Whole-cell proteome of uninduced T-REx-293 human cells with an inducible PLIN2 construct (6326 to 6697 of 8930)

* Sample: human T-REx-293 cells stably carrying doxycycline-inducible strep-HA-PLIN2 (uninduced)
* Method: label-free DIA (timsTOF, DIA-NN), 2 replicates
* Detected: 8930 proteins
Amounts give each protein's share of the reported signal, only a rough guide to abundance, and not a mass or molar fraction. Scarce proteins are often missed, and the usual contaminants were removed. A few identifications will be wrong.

6326. RNF13 (E3 ubiquitin-protein ligase RNF13): 16 ppm
6327. STIM2 (Stromal interaction molecule 2): 16 ppm
6328. FANCA (Fanconi anemia group A protein): 16 ppm
6329. EHD3 (EH domain-containing protein 3): 16 ppm
6330. SYNJ1 (Synaptojanin-1): 16 ppm
6331. CDX2 (Homeobox protein CDX-2): 16 ppm
6332. ABHD16A (Phosphatidylserine lipase ABHD16A): 16 ppm
6333. PCSK6 (Proprotein convertase subtilisin/kexin type 6): 16 ppm
6334. RAB22A (Ras-related protein Rab-22A): 16 ppm
6335. FRAS1 (Extracellular matrix organizing protein FRAS1): 16 ppm
6336. CALCOCO1 (Calcium-binding and coiled-coil domain-containing protein 1): 16 ppm
6337. DAPK1 (Death-associated protein kinase 1): 15 ppm
6338. ARSB (Arylsulfatase B): 15 ppm
6339. GET1 (Guided entry of tail-anchored proteins factor 1): 15 ppm
6340. EPC1 (Enhancer of polycomb homolog 1): 15 ppm
6341. AHR (Aryl hydrocarbon receptor): 15 ppm
6342. AKAP13 (A-kinase anchor protein 13): 15 ppm
6343. TRAPPC10 (Trafficking protein particle complex subunit 10): 15 ppm
6344. ZFYVE1 (Zinc finger FYVE domain-containing protein 1): 15 ppm
6345. TATDN3 (Deoxyribonuclease TATDN3): 15 ppm
6346. ITGA1 (Integrin alpha-1): 15 ppm
6347. HDDC3 (Guanosine-3',5'-bis(diphosphate) 3'-pyrophosphohydrolase MESH1): 15 ppm
6348. ADCK2 (Uncharacterized aarF domain-containing protein kinase 2): 15 ppm
6349. SLC46A1 (Proton-coupled folate transporter): 15 ppm
6350. PANK3 (Pantothenate kinase 3): 15 ppm
6351. ARHGAP39 (Rho GTPase-activating protein 39): 15 ppm
6352. ADCY6 (Adenylate cyclase type 6): 15 ppm
6353. NAT14 (Probable N-acetyltransferase 14): 15 ppm
6354. ABL1 (Tyrosine-protein kinase ABL1): 15 ppm
6355. PLCB4 (1-phosphatidylinositol 4,5-bisphosphate phosphodiesterase beta-4): 15 ppm
6356. CYBC1 (Cytochrome b-245 chaperone 1): 15 ppm
6357. MITD1 (MIT domain-containing protein 1): 15 ppm
6358. HEATR5A (HEAT repeat-containing protein 5A): 15 ppm
6359. NKTR (NK-tumor recognition protein): 15 ppm
6360. HOMER2 (Homer protein homolog 2): 15 ppm
6361. DDHD1 (Phospholipase DDHD1): 15 ppm
6362. FLCN (Folliculin): 15 ppm
6363. MAMDC2 (MAM domain-containing protein 2): 15 ppm, found in 1 of 2
6364. TTC17 (Tetratricopeptide repeat protein 17): 15 ppm
6365. AHNAK2 (Protein AHNAK2): 15 ppm
6366. PAG1 (Phosphoprotein associated with glycosphingolipid-enriched microdomains 1): 15 ppm
6367. ARHGAP19 (Rho GTPase-activating protein 19): 15 ppm
6368. SDK1 (Protein sidekick-1): 15 ppm
6369. RUNX2 (Runt-related transcription factor 2): 15 ppm
6370. SYNM (Synemin): 15 ppm
6371. ENTPD6 (Ectonucleoside triphosphate diphosphohydrolase 6): 15 ppm
6372. UQCC4 (Ubiquinol-cytochrome c reductase complex assembly factor 4): 15 ppm
6373. SUPT20H (Transcription factor SPT20 homolog): 15 ppm
6374. BMP7 (Bone morphogenetic protein 7): 15 ppm
6375. MED19 (Mediator of RNA polymerase II transcription subunit 19): 15 ppm
6376. AMMECR1 (Nuclear protein AMMECR1): 15 ppm
6377. XYLB (Xylulose kinase): 15 ppm
6378. STING1 (Stimulator of interferon genes protein): 15 ppm
6379. OTUD7B (OTU domain-containing protein 7B): 15 ppm
6380. TGS1 (Trimethylguanosine synthase): 15 ppm
6381. ARHGAP11A (Rho GTPase-activating protein 11A): 15 ppm
6382. MINK1 (Misshapen-like kinase 1): 15 ppm
6383. VPS37C (Vacuolar protein sorting-associated protein 37C): 15 ppm
6384. KDM1B (Lysine-specific histone demethylase 2): 15 ppm
6385. ROMO1 (Reactive oxygen species modulator 1): 15 ppm
6386. GABARAPL1 (Gamma-aminobutyric acid receptor-associated protein-like 1): 15 ppm
6387. LRCH3 (DISP complex protein LRCH3): 15 ppm
6388. SRSF12 (Serine/arginine-rich splicing factor 12): 15 ppm
6389. NKAPD1 (Uncharacterized protein NKAPD1): 15 ppm
6390. OPTN (Optineurin): 15 ppm
6391. PPCDC (Phosphopantothenoylcysteine decarboxylase): 15 ppm
6392. PDCD7 (Programmed cell death protein 7): 15 ppm
6393. RREB1 (Ras-responsive element-binding protein 1): 15 ppm
6394. KCTD5 (BTB/POZ domain-containing protein KCTD5): 15 ppm
6395. HOOK2 (Protein Hook homolog 2): 15 ppm
6396. FBXO5 (F-box only protein 5): 15 ppm
6397. IVNS1ABP (Influenza virus NS1A-binding protein): 15 ppm
6398. TRAPPC9 (Trafficking protein particle complex subunit 9): 15 ppm
6399. PTPN12 (Tyrosine-protein phosphatase non-receptor type 12): 15 ppm
6400. FBXW4 (F-box/WD repeat-containing protein 4): 15 ppm
6401. PFKFB3 (6-phosphofructo-2-kinase/fructose-2,6-bisphosphatase 3): 15 ppm
6402. RFWD3 (E3 ubiquitin-protein ligase RFWD3): 15 ppm
6403. ARRDC1 (Arrestin domain-containing protein 1): 15 ppm
6404. SOWAHC (Ankyrin repeat domain-containing protein SOWAHC): 15 ppm
6405. PTPRS (Receptor-type tyrosine-protein phosphatase S): 15 ppm
6406. ADAT3 (Probable inactive tRNA-specific adenosine deaminase-like protein 3): 15 ppm
6407. ELOVL2 (Very long chain fatty acid elongase 2): 15 ppm
6408. PLA2G4A (Cytosolic phospholipase A2): 15 ppm
6409. MLLT3 (Protein AF-9): 15 ppm
6410. TIMP1 (Metalloproteinase inhibitor 1): 15 ppm
6411. SLC39A1 (Zinc transporter ZIP1): 15 ppm
6412. SH3KBP1 (SH3 domain-containing kinase-binding protein 1): 15 ppm
6413. DGKH (Diacylglycerol kinase eta): 15 ppm
6414. TAF3 (Transcription initiation factor TFIID subunit 3): 15 ppm
6415. FBXO45 (F-box/SPRY domain-containing protein 1): 15 ppm
6416. ANKRD13D (Ankyrin repeat domain-containing protein 13D): 15 ppm
6417. TCEAL3 (Transcription elongation factor A protein-like 3): 15 ppm
6418. CHDH (Choline dehydrogenase, mitochondrial): 15 ppm
6419. CAPG (Macrophage-capping protein): 15 ppm
6420. BCL11A (BCL11 transcription factor A): 15 ppm
6421. CNK3/IPCEF1/CNKSR3 (CNK3/IPCEF1 fusion protein): 15 ppm
6422. TRMT10A (tRNA methyltransferase 10 homolog A): 15 ppm
6423. HMGCR (3-hydroxy-3-methylglutaryl-coenzyme A reductase): 15 ppm
6424. CKAP2L (Cytoskeleton-associated protein 2-like): 15 ppm
6425. ZNF580 (Zinc finger protein 580): 15 ppm
6426. PIKFYVE (1-phosphatidylinositol 3-phosphate 5-kinase): 15 ppm
6427. KBTBD11 (Kelch repeat and BTB domain-containing protein 11): 15 ppm
6428. TMEM104 (Transmembrane protein 104): 15 ppm
6429. CFAP53 (Cilia- and flagella-associated protein 53): 15 ppm
6430. SLC38A7 (Sodium-coupled neutral amino acid transporter 7): 15 ppm
6431. NFRKB (Nuclear factor related to kappa-B-binding protein): 15 ppm
6432. GNAZ (Guanine nucleotide-binding protein G(z) subunit alpha): 15 ppm
6433. ZNF224 (Zinc finger protein 224): 15 ppm
6434. MED26 (Mediator of RNA polymerase II transcription subunit 26): 15 ppm
6435. KCTD6 (BTB/POZ domain-containing protein KCTD6): 15 ppm
6436. FAM135A (Protein FAM135A): 15 ppm
6437. TUBGCP5 (Gamma-tubulin complex component 5): 15 ppm
6438. DIPK1A (Divergent protein kinase domain 1A): 15 ppm
6439. SUSD5 (Sushi domain-containing protein 5): 15 ppm
6440. RIGI (Antiviral innate immune response receptor RIG-I): 15 ppm
6441. DDX19B (ATP-dependent RNA helicase DDX19B): 15 ppm
6442. PRELID3B (PRELI domain containing protein 3B): 15 ppm
6443. TENT2 (Poly(A) RNA polymerase GLD2): 15 ppm
6444. CYREN (Cell cycle regulator of non-homologous end joining): 15 ppm
6445. SAP30 (Histone deacetylase complex subunit SAP30): 15 ppm
6446. INPP5F (Phosphatidylinositide phosphatase SAC2): 15 ppm
6447. INTS8 (Integrator complex subunit 8): 15 ppm
6448. FBXW8 (F-box/WD repeat-containing protein 8): 15 ppm
6449. MANBAL (Protein MANBAL): 15 ppm
6450. PLD6 (Mitochondrial cardiolipin hydrolase): 15 ppm
6451. TPGS1 (Tubulin polyglutamylase complex subunit 1): 15 ppm
6452. FAM177A1 (Protein FAM177A1): 15 ppm
6453. FAM118B (Protein FAM118B): 15 ppm
6454. USP28 (Ubiquitin carboxyl-terminal hydrolase 28): 15 ppm
6455. ERF (ETS domain-containing transcription factor ERF): 15 ppm
6456. UGCG (Ceramide glucosyltransferase): 15 ppm
6457. AKIRIN2 (Akirin-2): 15 ppm
6458. C1orf43 (Protein C1orf43): 15 ppm
6459. SLC9A1 (Sodium/hydrogen exchanger 1): 15 ppm
6460. EDIL3 (EGF-like repeat and discoidin I-like domain-containing protein 3): 15 ppm
6461. FAM83B (Protein FAM83B): 15 ppm
6462. OTUB2 (Ubiquitin thioesterase OTUB2): 15 ppm
6463. SLC47A1 (Multidrug and toxin extrusion protein 1): 15 ppm
6464. HIC2 (Hypermethylated in cancer 2 protein): 15 ppm
6465. HOXC11 (Homeobox protein Hox-C11): 15 ppm
6466. ATP13A3 (Polyamine-transporting ATPase 13A3): 15 ppm
6467. MAP3K2 (Mitogen-activated protein kinase kinase kinase 2): 15 ppm
6468. EPHA4 (Ephrin type-A receptor 4): 15 ppm
6469. FGF2 (Fibroblast growth factor 2): 15 ppm
6470. PCGF5 (Polycomb group RING finger protein 5): 15 ppm
6471. ZC3H10 (Zinc finger CCCH domain-containing protein 10): 15 ppm
6472. RNF169 (E3 ubiquitin-protein ligase RNF169): 15 ppm
6473. C11orf54 (Ester hydrolase C11orf54): 15 ppm
6474. ALAS1 (5-aminolevulinate synthase, non-specific, mitochondrial): 15 ppm
6475. POMGNT1 (Protein O-linked-mannose beta-1,2-N-acetylglucosaminyltransferase 1): 15 ppm
6476. MANEAL (Glycoprotein endo-alpha-1,2-mannosidase-like protein): 15 ppm
6477. VEZF1 (Vascular endothelial zinc finger 1): 15 ppm
6478. PJA2 (E3 ubiquitin-protein ligase Praja-2): 15 ppm
6479. NEK3 (Serine/threonine-protein kinase Nek3): 15 ppm
6480. TLCD4 (TLC domain-containing protein 4): 15 ppm
6481. PPP1R11 (E3 ubiquitin-protein ligase PPP1R11): 15 ppm
6482. NCOA7 (Nuclear receptor coactivator 7): 15 ppm
6483. SGO1 (Shugoshin 1): 15 ppm
6484. CEP152 (Centrosomal protein of 152 kDa): 15 ppm
6485. CDT1 (DNA replication factor Cdt1): 15 ppm
6486. MASTL (Serine/threonine-protein kinase greatwall): 15 ppm
6487. MIGA1 (Mitoguardin 1): 15 ppm
6488. AMOTL1 (Angiomotin-like protein 1): 15 ppm
6489. MED9 (Mediator of RNA polymerase II transcription subunit 9): 15 ppm
6490. BRWD1 (Bromodomain and WD repeat-containing protein 1): 15 ppm
6491. USP54 (Ubiquitin carboxyl-terminal hydrolase 54): 15 ppm
6492. CT45A10 (Cancer/testis antigen family 45 member A10): 15 ppm
6493. ST7 (Suppressor of tumorigenicity 7 protein): 15 ppm
6494. TRMT61B (tRNA (adenine(58)-N(1))-methyltransferase, mitochondrial): 15 ppm
6495. SCRN2 (Secernin-2): 15 ppm
6496. ZEB1 (Zinc finger E-box-binding homeobox 1): 15 ppm
6497. POMT2 (Protein O-mannosyl-transferase 2): 15 ppm
6498. PIGA (Phosphatidylinositol N-acetylglucosaminyltransferase subunit A): 15 ppm
6499. SPIRE1 (Protein spire homolog 1): 15 ppm
6500. SYNRG (Synergin gamma): 15 ppm
6501. CENPP (Centromere protein P): 15 ppm
6502. PXN (Paxillin): 15 ppm
6503. MOSPD1 (Motile sperm domain-containing protein 1): 14 ppm
6504. PAAT (ATPase PAAT): 14 ppm
6505. UBL7 (Ubiquitin-like protein 7): 14 ppm
6506. IRF5 (Interferon regulatory factor 5): 14 ppm
6507. SYP (Synaptophysin): 14 ppm
6508. RABIF (Guanine nucleotide exchange factor MSS4): 14 ppm
6509. ZNF516 (Zinc finger protein 516): 14 ppm
6510. SNTB1 (Beta-1-syntrophin): 14 ppm
6511. C1GALT1C1 (C1GALT1-specific chaperone 1): 14 ppm
6512. ZNF316 (Zinc finger protein 316): 14 ppm
6513. DOCK1 (Dedicator of cytokinesis protein 1): 14 ppm
6514. WDR89 (WD repeat-containing protein 89): 14 ppm
6515. LGALS8 (Galectin-8): 14 ppm
6516. EAF1 (ELL-associated factor 1): 14 ppm
6517. SCAP (Sterol regulatory element-binding protein cleavage-activating protein): 14 ppm
6518. RAPH1 (Ras-associated and pleckstrin homology domains-containing protein 1): 14 ppm
6519. TMEM131 (Transmembrane protein 131): 14 ppm
6520. CCDC14 (Coiled-coil domain-containing protein 14): 14 ppm
6521. MBIP (MAP3K12-binding inhibitory protein 1): 14 ppm
6522. FHIT (Bis(5'-adenosyl)-triphosphatase): 14 ppm
6523. CIC (Protein capicua homolog): 14 ppm
6524. UQCC6 (Ubiquinol-cytochrome c reductase complex assembly factor 6): 14 ppm
6525. MBTPS1 (Membrane-bound transcription factor site-1 protease): 14 ppm
6526. RAB11FIP2 (Rab11 family-interacting protein 2): 14 ppm
6527. MARVELD2 (MARVEL domain-containing protein 2): 14 ppm
6528. LAMA4 (Laminin subunit alpha-4): 14 ppm
6529. CNTNAP1 (Contactin-associated protein 1): 14 ppm
6530. ACVR2A (Activin receptor type-2A): 14 ppm
6531. TMEM242 (Transmembrane protein 242): 14 ppm
6532. PARS2 (Probable proline--tRNA ligase, mitochondrial): 14 ppm
6533. PLCL2 (Inactive phospholipase C-like protein 2): 14 ppm
6534. NBR1 (Next to BRCA1 gene 1 protein): 14 ppm
6535. CXorf38 (Uncharacterized protein CXorf38): 14 ppm
6536. TP73 (Tumor protein p73): 14 ppm
6537. MPHOSPH9 (M-phase phosphoprotein 9): 14 ppm
6538. HOXC9 (Homeobox protein Hox-C9): 14 ppm
6539. KLHL11 (Kelch-like protein 11): 14 ppm
6540. TGFBR1 (TGF-beta receptor type-1): 14 ppm
6541. MYH11 (Myosin-11): 14 ppm
6542. TRIM21 (E3 ubiquitin-protein ligase TRIM21): 14 ppm
6543. CDPF1 (Cysteine-rich DPF motif domain-containing protein 1): 14 ppm
6544. ZER1 (Protein zer-1 homolog): 14 ppm
6545. AP5M1 (AP-5 complex subunit mu-1): 14 ppm
6546. NCOA6 (Nuclear receptor coactivator 6): 14 ppm
6547. UBOX5 (RING finger protein 37): 14 ppm
6548. CPLX1 (Complexin-1): 14 ppm
6549. FMNL3 (Formin-like protein 3): 14 ppm
6550. CENPQ (Centromere protein Q): 14 ppm
6551. PI4K2B (Phosphatidylinositol 4-kinase type 2-beta): 14 ppm
6552. ZNF131 (Zinc finger protein 131): 14 ppm
6553. ARL6IP6 (ADP-ribosylation factor-like protein 6-interacting protein 6): 14 ppm
6554. ADAM15 (Disintegrin and metalloproteinase domain-containing protein 15): 14 ppm
6555. MFSD8 (Major facilitator superfamily domain-containing protein 8): 14 ppm
6556. CDR2L (Cerebellar degeneration-related protein 2-like): 14 ppm
6557. ENOSF1 (Mitochondrial enolase superfamily member 1): 14 ppm
6558. DOT1L (Histone-lysine N-methyltransferase, H3 lysine-79 specific): 14 ppm
6559. HUS1 (Checkpoint protein HUS1): 14 ppm
6560. PRDM15 (PR domain zinc finger protein 15): 14 ppm
6561. LPIN2 (Phosphatidate phosphatase LPIN2): 14 ppm
6562. GMEB1 (Glucocorticoid modulatory element-binding protein 1): 14 ppm
6563. MTFMT (Methionyl-tRNA formyltransferase, mitochondrial): 14 ppm
6564. TFE3 (Transcription factor E3): 14 ppm
6565. TRIP10 (Cdc42-interacting protein 4): 14 ppm
6566. E2F6 (Transcription factor E2F6): 14 ppm
6567. ACP6 (Lysophosphatidic acid phosphatase type 6): 14 ppm
6568. ARHGAP8 (Rho GTPase-activating protein 8): 14 ppm
6569. UBL3 (Ubiquitin-like protein 3): 14 ppm
6570. BMPR1A (Bone morphogenetic protein receptor type-1A): 14 ppm
6571. CYP2S1 (Cytochrome P450 2S1): 14 ppm
6572. MLLT10 (Protein AF-10): 14 ppm
6573. LRFN3 (Leucine-rich repeat and fibronectin type-III domain-containing protein 3): 14 ppm
6574. PPM1E (Protein phosphatase 1E): 14 ppm
6575. PRMT6 (Protein arginine N-methyltransferase 6): 14 ppm
6576. SC5D (Lathosterol oxidase): 14 ppm
6577. RMI2 (RecQ-mediated genome instability protein 2): 14 ppm
6578. SUPT3H (Transcription initiation protein SPT3 homolog): 14 ppm
6579. ASXL2 (Putative Polycomb group protein ASXL2): 14 ppm
6580. PHLDA3 (Pleckstrin homology-like domain family A member 3): 14 ppm
6581. TMEM135 (Transmembrane protein 135): 14 ppm
6582. RASSF8 (Ras association domain-containing protein 8): 14 ppm
6583. FGFR1OP2 (FGFR1 oncogene partner 2): 14 ppm
6584. ZNFX1 (NFX1-type zinc finger-containing protein 1): 14 ppm
6585. MMACHC (Cyanocobalamin reductase / alkylcobalamin dealkylase): 14 ppm
6586. CYB561A3 (Lysosomal membrane ascorbate-dependent ferrireductase CYB561A3): 14 ppm
6587. FLYWCH1 (FLYWCH-type zinc finger-containing protein 1): 14 ppm
6588. MAPK12 (Mitogen-activated protein kinase 12): 14 ppm
6589. MCC (Colorectal mutant cancer protein): 14 ppm
6590. PCBD2 (Pterin-4-alpha-carbinolamine dehydratase 2): 14 ppm
6591. STXBP5 (Syntaxin-binding protein 5): 14 ppm
6592. PPP3CC (Serine/threonine-protein phosphatase 2B catalytic subunit gamma isoform): 14 ppm
6593. RBAK (RB-associated KRAB zinc finger protein): 14 ppm
6594. LDB1 (LIM domain-binding protein 1): 14 ppm
6595. PRDM2 (PR domain zinc finger protein 2): 14 ppm
6596. CCDC171 (Coiled-coil domain-containing protein 171): 14 ppm
6597. ANKS6 (Ankyrin repeat and SAM domain-containing protein 6): 14 ppm
6598. CHPF2 (Chondroitin sulfate glucuronyltransferase): 14 ppm
6599. RERE (Arginine-glutamic acid dipeptide repeats protein): 14 ppm
6600. PHACTR2 (Phosphatase and actin regulator 2): 14 ppm
6601. ITGA8 (Integrin alpha-8): 14 ppm
6602. MBD6 (Methyl-CpG-binding domain protein 6): 14 ppm
6603. SGK3 (Serine/threonine-protein kinase Sgk3): 14 ppm
6604. DENND1A (DENN domain-containing protein 1A): 14 ppm
6605. MAP3K3 (Mitogen-activated protein kinase kinase kinase 3): 14 ppm
6606. F8A1 (40-kDa huntingtin-associated protein): 14 ppm
6607. ARMCX2 (Armadillo repeat-containing X-linked protein 2): 14 ppm
6608. BRCA2 (Breast cancer type 2 susceptibility protein): 14 ppm
6609. ODF2 (Outer dense fiber protein 2): 14 ppm
6610. OSBPL1A (Oxysterol-binding protein-related protein 1): 14 ppm
6611. RNF115 (E3 ubiquitin-protein ligase RNF115): 14 ppm
6612. TRNAU1AP (tRNA selenocysteine 1-associated protein 1): 14 ppm
6613. MGRN1 (E3 ubiquitin-protein ligase MGRN1): 14 ppm
6614. PAN3 (PAN2-PAN3 deadenylation complex subunit PAN3): 14 ppm
6615. FBXO30 (F-box only protein 30): 14 ppm
6616. REEP3 (Receptor expression-enhancing protein 3): 14 ppm
6617. HSF1 (Heat shock factor protein 1): 14 ppm
6618. ELOVL4 (Very long chain fatty acid elongase 4): 14 ppm
6619. CAMKK2 (Calcium/calmodulin-dependent protein kinase kinase 2): 14 ppm
6620. C1orf21 (Uncharacterized protein C1orf21): 14 ppm
6621. PHLPP1 (PH domain leucine-rich repeat-containing protein phosphatase 1): 14 ppm
6622. ARHGAP22 (Rho GTPase-activating protein 22): 14 ppm
6623. PXMP2 (Peroxisomal membrane protein 2): 14 ppm
6624. E2F1 (Transcription factor E2F1): 14 ppm
6625. SLC12A4 (Solute carrier family 12 member 4): 14 ppm
6626. GRB10 (Growth factor receptor-bound protein 10): 14 ppm
6627. ABHD17B (Alpha/beta hydrolase domain-containing protein 17B): 14 ppm
6628. TXNL4B (Thioredoxin-like protein 4B): 14 ppm
6629. MYD88 (Myeloid differentiation primary response protein MyD88): 14 ppm
6630. CLOCK (Circadian locomoter output cycles protein kaput): 14 ppm
6631. KDM3A (Lysine-specific demethylase 3A): 14 ppm
6632. MAP3K21 (Mitogen-activated protein kinase kinase kinase 21): 14 ppm
6633. TGFB1 (Transforming growth factor beta-1 proprotein): 14 ppm
6634. RPUSD4 (Pseudouridylate synthase RPUSD4, mitochondrial): 14 ppm
6635. MAST3 (Microtubule-associated serine/threonine-protein kinase 3): 14 ppm
6636. CSRP1 (Cysteine and glycine-rich protein 1): 14 ppm
6637. ANKRD54 (Ankyrin repeat domain-containing protein 54): 14 ppm
6638. PXK (PX domain-containing protein kinase-like protein): 14 ppm
6639. RBM47 (RNA-binding protein 47): 14 ppm
6640. CADPS2 (Calcium-dependent secretion activator 2): 14 ppm
6641. SCNM1 (Sodium channel modifier 1): 14 ppm
6642. USPL1 (SUMO-specific isopeptidase USPL1): 14 ppm
6643. TIMM8A (Mitochondrial import inner membrane translocase subunit Tim8 A): 14 ppm
6644. CEP63 (Centrosomal protein of 63 kDa): 14 ppm
6645. GTSF1 (Gametocyte-specific factor 1): 14 ppm
6646. SINHCAF (SIN3-HDAC complex-associated factor): 14 ppm
6647. SARAF (Store-operated calcium entry-associated regulatory factor): 14 ppm
6648. NEK4 (Serine/threonine-protein kinase Nek4): 14 ppm
6649. PLEKHA3 (Pleckstrin homology domain-containing family A member 3): 14 ppm
6650. KLHL26 (Kelch-like protein 26): 14 ppm
6651. ATF2 (Cyclic AMP-dependent transcription factor ATF-2): 14 ppm
6652. CCDC174 (Coiled-coil domain-containing protein 174): 14 ppm
6653. PIK3CG (Phosphatidylinositol 4,5-bisphosphate 3-kinase catalytic subunit gamma isoform): 14 ppm
6654. CEP78 (Centrosomal protein of 78 kDa): 14 ppm
6655. RBFA (Putative ribosome-binding factor A, mitochondrial): 14 ppm
6656. SAMD11 (Sterile alpha motif domain-containing protein 11): 14 ppm
6657. INO80 (Chromatin-remodeling ATPase INO80): 14 ppm
6658. CLMN (Calmin): 14 ppm
6659. DEAF1 (Deformed epidermal autoregulatory factor 1 homolog): 14 ppm
6660. LRP8 (Low-density lipoprotein receptor-related protein 8): 14 ppm
6661. TMOD2 (Tropomodulin-2): 14 ppm
6662. EIF4EBP2 (Eukaryotic translation initiation factor 4E-binding protein 2): 14 ppm
6663. SERPINE1 (Plasminogen activator inhibitor 1): 14 ppm
6664. PICK1 (PRKCA-binding protein): 14 ppm
6665. DCAF12 (DDB1- and CUL4-associated factor 12): 14 ppm
6666. WNK2 (Serine/threonine-protein kinase WNK2): 14 ppm
6667. H6PD (GDH/6PGL endoplasmic bifunctional protein): 14 ppm
6668. USP46 (Ubiquitin carboxyl-terminal hydrolase 46): 14 ppm
6669. KCTD9 (BTB/POZ domain-containing protein KCTD9): 14 ppm
6670. CLYBL (Citramalyl-CoA lyase, mitochondrial): 14 ppm
6671. KANSL3 (KAT8 regulatory NSL complex subunit 3): 14 ppm
6672. RNF167 (E3 ubiquitin-protein ligase RNF167): 14 ppm
6673. YAE1 (Protein YAE1 homolog): 14 ppm
6674. ST3GAL4 (CMP-N-acetylneuraminate-beta-galactosamide-alpha-2,3-sialyltransferase 4): 13 ppm
6675. USP34 (Ubiquitin carboxyl-terminal hydrolase 34): 13 ppm
6676. RECQL4 (ATP-dependent DNA helicase Q4): 13 ppm
6677. ZDHHC18 (Palmitoyltransferase ZDHHC18): 13 ppm
6678. ZNF608 (Zinc finger protein 608): 13 ppm
6679. DHRS4L2 (Dehydrogenase/reductase SDR family member 4-like 2): 13 ppm
6680. CANT1 (Soluble calcium-activated nucleotidase 1): 13 ppm
6681. PPP2R3C (Serine/threonine-protein phosphatase 2A regulatory subunit B'' subunit gamma): 13 ppm
6682. SEC14L2 (SEC14-like protein 2): 13 ppm
6683. IFT172 (Intraflagellar transport protein 172 homolog): 13 ppm
6684. ZNF850 (Zinc finger protein 850): 13 ppm
6685. KIAA0586 (Protein TALPID3): 13 ppm
6686. REL (Proto-oncogene c-Rel): 13 ppm
6687. JCAD (Junctional cadherin 5-associated protein): 13 ppm
6688. ZNF462 (Zinc finger protein 462): 13 ppm
6689. TUSC3 (Dolichyl-diphosphooligosaccharide--protein glycosyltransferase subunit TUSC3): 13 ppm
6690. ANKRD16 (Ankyrin repeat domain-containing protein 16): 13 ppm
6691. GSKIP (GSK3B-interacting protein): 13 ppm
6692. CCHCR1 (Coiled-coil alpha-helical rod protein 1): 13 ppm
6693. SLC22A5 (Organic cation/carnitine transporter 2): 13 ppm
6694. ADNP2 (Activity-dependent neuroprotector homeobox protein 2): 13 ppm
6695. EEIG2 (EEIG family member 2): 13 ppm
6696. COL6A1 (Collagen alpha-1(VI) chain): 13 ppm
6697. LRRC8D (Volume-regulated anion channel subunit LRRC8D): 13 ppm